Title: PPP1R1B – Protein phosphatase 1 regulatory subunit 1B in Sus scrofa [F1RWM4]

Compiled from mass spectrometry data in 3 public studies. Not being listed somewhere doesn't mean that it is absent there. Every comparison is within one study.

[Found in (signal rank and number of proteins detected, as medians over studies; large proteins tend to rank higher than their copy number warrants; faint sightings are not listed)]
caudate nucleus  #250 of 5100 (1 study)
ileum  #910 of 3300 (1 study)
jejunum  #1100 of 3500 (1 study)
duodenum  #1200 of 3500 (1 study)
cerebral cortex  #1600 of 4600 (1 study)
proximal colon  #1800 of 3500 (1 study)

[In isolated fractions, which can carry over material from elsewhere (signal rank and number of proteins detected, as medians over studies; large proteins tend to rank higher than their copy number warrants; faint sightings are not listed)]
small intestine, decellularized extracellular matrix  #91 of 320 (1 study)